RHTO_07444 (MFS sugar transporter), Rhodotorula toruloides [M7WRB9]

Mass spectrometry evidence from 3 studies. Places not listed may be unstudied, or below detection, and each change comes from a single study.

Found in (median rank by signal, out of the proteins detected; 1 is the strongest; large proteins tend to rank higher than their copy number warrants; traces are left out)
- cultured cells; no. 910 of 2600 (2 studies, 430 to 1400)

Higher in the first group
- xylose vs glucose as sole carbon source [Rhodotorula toruloides CBS 14 cells grown in batch bioreactor cultures under nitrogen limitation]: 12x (n=3)

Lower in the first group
- adapted strain with 20 mmol/L H2O2 (171 h) vs parental strain without H2O2 (168 h), both in late stationary phase [Rhodotorula toruloides cells grown on xylose in batch bioreactors]: 1.9x (n=3)